Membrane lipid species of Mycoplasma mycoides grown at 37 °C

Mycoplasma mycoides is a wall-less bacterium whose single membrane forms the cell envelope, so a whole-cell extract is essentially a membrane extract. Mycoplasmas cannot build most of their lipids from scratch. They take up fatty acids, cholesterol and intact phospholipids such as phosphatidylcholine and sphingomyelin from the serum-supplemented growth medium, and make phosphatidylglycerol and cardiolipin themselves. Here cells were grown at 37 °C in a continuous-culture bioreactor, washed free of medium, and their lipids were extracted and measured by shotgun mass spectrometry.

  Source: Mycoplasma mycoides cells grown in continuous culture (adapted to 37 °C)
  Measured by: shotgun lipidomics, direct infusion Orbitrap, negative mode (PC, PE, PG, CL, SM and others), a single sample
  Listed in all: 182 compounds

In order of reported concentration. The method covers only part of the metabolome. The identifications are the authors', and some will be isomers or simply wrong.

PC 16:0_18:1; PC 18:0_18:1; SM 34:1;O2; SM 42:2;O2; SM 40:1;O2; CL 68:2; PC 16:0_16:0; PC 16:0_18:0; CL 70:2; PC 18:1_18:1; CL 70:3; SM 40:2;O2.
PC 18:0_20:4; PC 18:0_20:3; SM 42:1;O2; CL 72:6; PC 18:0_22:6; PC 16:0_22:6; SM 36:1;O2; CL 68:3; CL 70:4; CL 74:7; CL 72:7; CL 70:5.
PC 17:0_18:1; CL 72:5; PC 18:0_22:5; CL 74:6; PC 18:0_18:2; PC 16:0_20:4; PC 16:0_22:5; CL 68:1; SM 34:2;O2; SM 38:1;O2; PG 16:0_18:1; PC 16:0_20:3.
CL 70:6; CL 72:2; PC 15:0_18:1; CL 74:9; PC 16:0_18:2; PC 16:0_16:1; PG 16:0_18:0; CL 66:2; CL 72:4; CL 72:8; PC 16:0_17:1; PC 16:1_18:1.
PC O-16:1/18:1; SM 36:2;O2; PC 18:1_20:3; PG 18:0_18:1; SM 32:1;O2; PC 17:1_18:0; PC 18:1_20:4; PC 16:1_18:0; CL 68:4; CL 66:1; CL 74:5; PC 14:0_16:0.
PC 18:1_22:5; PC 18:1_18:2; SM 34:0;O2; CL 70:7; PC O-16:1/16:0; PC 17:1_18:1; PG 18:1_18:1; PC 15:0_16:0; PC O-16:0/18:1; PC 17:0_20:4; PI 18:0_18:1; PC 16:0_19:1.
PC 18:0_20:2; CL 72:3; PC 16:0_20:1; PC 14:0_18:1; PC 18:1_19:0; PC 17:0_20:3; SM 38:2;O2; PC 18:0_20:5; PC 16:0_20:2; PC O-18:1/16:0; PG 18:0_18:0; PC 16:0_22:4.
PG 16:0_16:0; PC 17:0_22:5; PC O-16:1/22:5; PS 16:0_18:0; SM 42:2;O3; SM 40:0;O2; PC 18:0_19:1; PC 18:0_20:1; PG 16:0_20:3; PG 16:0_20:4; PG 16:1_18:1; PC 18:1_20:1.
SM 38:0;O2; PC 18:1_19:1; PC 18:0_22:4; PG 18:1_18:2; PC O-18:1/18:1; PG 18:1_20:3; PG 16:1_18:0; PG 16:0_18:2; PC 18:1_20:2; PC 14:0_18:0; PC 17:0_18:0; PC O-18:2/16:0.
SM 42:1;O3; PG 18:0_20:4; SM 44:2;O2; PC 17:0_18:2; PE 18:0_18:1; PG 18:0_18:2; PC 18:1_20:0; PC O-16:0/16:0; PC O-17:0/17:1; PC 17:0_17:1; PG 16:0_16:1; PC 15:0_18:0.
PC O-18:2/18:1; PC O-17:1/16:0; PC O-17:1/18:1; PG 18:0_20:3; PE 16:0_18:0; PG 17:0_18:1; PG 17:1_18:1; PG 14:0_18:0; PC 18:0_19:2; PC 18:0_18:3; PG 12:0_16:0; PC O-17:1/16:1.
PC 16:1_20:3; PC O-16:0/22:5; PC O-18:1/20:4; PC O-17:0/18:2; PC 16:1_17:0; PC O-16:1/16:1; PC 16:1_17:1; PC 15:0_17:0; PE 16:0_18:1; PC O-16:0/18:2; SM 36:0;O2; PC O-16:1/17:1.
PC O-17:0/16:1; PC O-16:0/16:1; PC O-17:2/16:0; PG 16:0_17:1; PG 14:0_18:1; PG 14:0_16:0; PC O-16:2/16:0; PC O-16:0/20:3; PC 16:0_19:2; PC 14:0_17:0; PC 17:0_20:2; PC 16:1_18:2.
PG 15:0_18:1; PC O-18:0/18:2; PG 16:1_20:3; PC 16:0_18:3; PC O-18:1/16:1; PC O-18:1/18:2; PC 17:0_20:1; PC O-17:1/17:1; LPC 16:0; PC 18:2_18:2; LPC 18:0; PC O-17:0/15:0.
PC O-18:2/18:0; PC 17:1_17:1; PC O-18:0/16:1; PG 14:0_14:0; PC O-17:1/17:0; PC O-18:0/14:0; PC O-16:1/17:0; PC 15:0_15:0; PC O-17:0/19:2; PC O-17:1/19:1; PC O-16:1/20:1; PC O-16:0/17:1.
PC O-18:1/17:1; PC O-18:2/17:0.

Phosphatidylcholine leads the list, with PC 16:0_18:1 and PC 18:0_18:1 at the top, followed by sphingomyelins and many cardiolipin species. Polyunsaturated chains such as 20:4 and 22:6 in the PC species are typical of mammalian serum lipids rather than bacterial synthesis. This fits the uptake of intact lipids from the medium. Phosphatidylethanolamine species appear only far down the ranking.